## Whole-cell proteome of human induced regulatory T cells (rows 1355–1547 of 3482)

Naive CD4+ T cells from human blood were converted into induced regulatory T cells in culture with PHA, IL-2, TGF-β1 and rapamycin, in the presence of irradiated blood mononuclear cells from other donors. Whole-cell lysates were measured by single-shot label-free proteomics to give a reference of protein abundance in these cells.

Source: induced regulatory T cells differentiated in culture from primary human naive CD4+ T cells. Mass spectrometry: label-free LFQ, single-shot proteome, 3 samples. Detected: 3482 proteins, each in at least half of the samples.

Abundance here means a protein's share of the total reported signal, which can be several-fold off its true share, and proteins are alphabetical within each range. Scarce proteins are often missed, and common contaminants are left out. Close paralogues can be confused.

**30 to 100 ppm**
gene name	name
ABI1	Abl interactor 1
ADA	Adenosine deaminase
ADD3	Gamma-adducin
ADSS2	Adenylosuccinate synthetase isozyme 2
ALAD	Delta-aminolevulinic acid dehydratase
ALDH16A1	Aldehyde dehydrogenase family 16 member A1
APOD	Apolipoprotein D
ARFGAP2	ADP-ribosylation factor GTPase-activating protein 2
ARID1A	AT-rich interactive domain-containing protein 1A
ATP5ME	ATP synthase F(0) complex subunit e, mitochondrial
BLMH	Bleomycin hydrolase
BRD4	Bromodomain-containing protein 4
CARHSP1	Calcium-regulated heat-stable protein 1
CASP1	Caspase-1
CASP3	Caspase-3
CCDC47	PAT complex subunit CCDC47
CD38	ADP-ribosyl cyclase/cyclic ADP-ribose hydrolase 1
CD74	HLA class II histocompatibility antigen gamma chain
CFH	Complement factor H
CIAPIN1	Anamorsin
COPZ1	Coatomer subunit zeta-1
COX6B1	Cytochrome c oxidase subunit 6B1
CPPED1	Serine/threonine-protein phosphatase CPPED1
CPSF7	Cleavage and polyadenylation specificity factor subunit 7
CSNK2B	Casein kinase II subunit beta
CSRP1	Cysteine and glycine-rich protein 1
CSTF2	Cleavage stimulation factor subunit 2
CUL4A	Cullin-4A
CYC1	Cytochrome c1, heme protein, mitochondrial
DCXR	L-xylulose reductase
DDB2	DNA damage-binding protein 2
DDX27	Probable ATP-dependent RNA helicase DDX27
DFFA	DNA fragmentation factor subunit alpha
DHX30	ATP-dependent RNA helicase DHX30
DIS3	Exosome complex exonuclease RRP44
DOK2	Docking protein 2
ECHDC1	Ethylmalonyl-CoA decarboxylase
EIF1AY	Eukaryotic translation initiation factor 1A, Y-chromosomal
EIF2AK2	Interferon-induced, double-stranded RNA-activated protein kinase
ENSA	Alpha-endosulfine
FAM50A	Protein FAM50A
FAM98B	Protein FAM98B
FGD3	FYVE, RhoGEF and PH domain-containing protein 3
FHL1	Four and a half LIM domains protein 1
GALK1	Galactokinase
GFM1	Elongation factor G, mitochondrial
GFUS	GDP-L-fucose synthase
GLG1	Golgi apparatus protein 1
GLYR1	Cytokine-like nuclear factor N-PAC
GMPPB	Mannose-1-phosphate guanylyltransferase catalytic subunit beta
GNA13	Guanine nucleotide-binding protein subunit alpha-13
GNAI3	Guanine nucleotide-binding protein G(i) subunit alpha-3
GNAS	Guanine nucleotide-binding protein G(s) subunit alpha isoforms short
GPS1	COP9 signalosome complex subunit 1
GRIPAP1	GRIP1-associated protein 1
GSDMD	Gasdermin-D
HBS1L	HBS1-like protein
HDDC2	5'-deoxynucleotidase HDDC2
HDLBP	Vigilin
HEATR1	HEAT repeat-containing protein 1
HIBADH	3-hydroxyisobutyrate dehydrogenase, mitochondrial
HMGB3	High mobility group protein B3
HMGCL	Hydroxymethylglutaryl-CoA lyase, mitochondrial
HTATSF1	17S U2 SnRNP complex component HTATSF1
ICAM3	Intercellular adhesion molecule 3
IKZF1	DNA-binding protein Ikaros
IPO4	Importin-4
ITGB7	Integrin beta-7
KPNA4	Importin subunit alpha-3
KPNA6/KPNA5	Importin subunit alpha-7
LACTB	Serine beta-lactamase-like protein LACTB, mitochondrial
LIG1	DNA ligase 1
LSM14A	Protein LSM14 homolog A
M6PR	Cation-dependent mannose-6-phosphate receptor
MAP1S	Microtubule-associated protein 1S
MCTS1	Malignant T-cell-amplified sequence 1
METAP1	Methionine aminopeptidase 1
MMUT	Methylmalonyl-CoA mutase, mitochondrial
MRPL12	Large ribosomal subunit protein bL12m
MSH6	DNA mismatch repair protein Msh6
MYCBP	c-Myc-binding protein
MYH14	Myosin-14
MYO18A	Unconventional myosin-XVIIIa
NAE1	NEDD8-activating enzyme E1 regulatory subunit
NAPRT	Nicotinate phosphoribosyltransferase
NDUFA5	NADH dehydrogenase [ubiquinone] 1 alpha subcomplex subunit 5
NDUFA8	NADH dehydrogenase [ubiquinone] 1 alpha subcomplex subunit 8
NDUFS6	NADH dehydrogenase [ubiquinone] iron-sulfur protein 6, mitochondrial
NIPSNAP1	Protein NipSnap homolog 1
NMI	N-myc-interactor
NRDC	Nardilysin
NUCB2	Nucleobindin-2
NUP133	Nuclear pore complex protein Nup133
NUP62	Nuclear pore glycoprotein p62
OGFR	Opioid growth factor receptor
OGT	UDP-N-acetylglucosamine--peptide N-acetylglucosaminyltransferase 110 kDa subunit
PAFAH1B1	Platelet-activating factor acetylhydrolase IB subunit beta
PARP9	Protein mono-ADP-ribosyltransferase PARP9
PBDC1	Protein PBDC1
PDCD11	Protein RRP5 homolog
PES1	Pescadillo homolog
PGRMC2	Membrane-associated progesterone receptor component 2
PIN1	Peptidyl-prolyl cis-trans isomerase NIMA-interacting 1
PKN1	Serine/threonine-protein kinase N1
PLCG1	1-phosphatidylinositol 4,5-bisphosphate phosphodiesterase gamma-1
PLRG1	Pleiotropic regulator 1
POLD1	DNA polymerase delta catalytic subunit
POLDIP3	Polymerase delta-interacting protein 3
POLR2H	DNA-directed RNA polymerases I, II, and III subunit RPABC3
PPM1A	Protein phosphatase 1A
PPP2R2A	Serine/threonine-protein phosphatase 2A 55 kDa regulatory subunit B alpha isoform
PPP2R5D	Serine/threonine-protein phosphatase 2A 56 kDa regulatory subunit delta isoform
PPP6C	Serine/threonine-protein phosphatase 6 catalytic subunit
PPT1	Palmitoyl-protein thioesterase 1
PREP	Prolyl endopeptidase
PRKAR2A	cAMP-dependent protein kinase type II-alpha regulatory subunit
PRPF3	U4/U6 small nuclear ribonucleoprotein Prp3
PRPF31	U4/U6 small nuclear ribonucleoprotein Prp31
PRPS2	Ribose-phosphate pyrophosphokinase 2
PTK2B	Protein-tyrosine kinase 2-beta
PTPA	Serine/threonine-protein phosphatase 2A activator
PTPN7	Tyrosine-protein phosphatase non-receptor type 7
RAB27A	Ras-related protein Rab-27A
RAB3GAP2	Rab3 GTPase-activating protein non-catalytic subunit
RAE1	mRNA export factor RAE1
RBBP9	Serine hydrolase RBBP9
RBM10	RNA-binding protein 10
RBM15	RNA-binding protein 15
RBM17	Splicing factor 45
RCSD1	CapZ-interacting protein
RDX	Radixin
RFC2	Replication factor C subunit 2
RFC4	Replication factor C subunit 4
RIC8A	Chaperone Ric-8A
RNASEH2B	Ribonuclease H2 subunit B
RRP12	RRP12-like protein
S100A10	Protein S100-A10
SAFB2	Scaffold attachment factor B2
SAMM50	Sorting and assembly machinery component 50 homolog
SCAMP3	Secretory carrier-associated membrane protein 3
SEC23A	Protein transport protein Sec23A
SEC23B	Protein transport protein Sec23B
SEC24C	Protein transport protein Sec24C
SEMA4D	Semaphorin-4D
SF3B5	Splicing factor 3B subunit 5
SF3B6	Splicing factor 3B subunit 6
SGTA	Small glutamine-rich tetratricopeptide repeat-containing protein alpha
SH2D1A	SH2 domain-containing protein 1A
SIN3A	Paired amphipathic helix protein Sin3a
SLK	STE20-like serine/threonine-protein kinase
SMAP2	Stromal membrane-associated protein 2
SMARCD2	SWI/SNF-related matrix-associated actin-dependent regulator of chromatin subfamily D member 2
SNRPF	Small nuclear ribonucleoprotein F
SNX2	Sorting nexin-2
SNX6	Sorting nexin-6
SNX9	Sorting nexin-9
SRP54	Signal recognition particle subunit SRP54
SRP72	Signal recognition particle subunit SRP72
SRPRA	Signal recognition particle receptor subunit alpha
SRRM1	Serine/arginine repetitive matrix protein 1
SSR4	Translocon-associated protein subunit delta
STXBP2	Syntaxin-binding protein 2
SYMPK	Symplekin
TBC1D10C	Carabin
TIMM13	Mitochondrial import inner membrane translocase subunit Tim13
TKFC	Triokinase/FMN cyclase
TMX3	Protein disulfide-isomerase TMX3
TRAPPC3	Trafficking protein particle complex subunit 3
TSPO	Translocator protein
TUBA1C	Tubulin alpha-1C chain
TXLNA	Alpha-taxilin
UBE2K	Ubiquitin-conjugating enzyme E2 K
UBLCP1	Ubiquitin-like domain-containing CTD phosphatase 1
UBQLN2	Ubiquilin-2
UBXN1	UBX domain-containing protein 1
UCHL5	Ubiquitin carboxyl-terminal hydrolase isozyme L5
UHRF1	E3 ubiquitin-protein ligase UHRF1
UMPS	Uridine 5'-monophosphate synthase
UNC13D	Protein unc-13 homolog D
UNC45A	Protein unc-45 homolog A
UQCRQ	Cytochrome b-c1 complex subunit 8
UROD	Uroporphyrinogen decarboxylase
USP15	Ubiquitin carboxyl-terminal hydrolase 15
UTP20	Small subunit processome component 20 homolog
VAT1	Synaptic vesicle membrane protein VAT-1 homolog
WASF2	Actin-binding protein WASF2
WDR5	WD repeat-containing protein 5
WDR82	WD repeat-containing protein 82
XPOT	Exportin-T
YTHDF2	YTH domain-containing family protein 2
ZC3H4	Zinc finger CCCH domain-containing protein 4
ZFR	Zinc finger RNA-binding protein
ZNF22	Zinc finger protein 22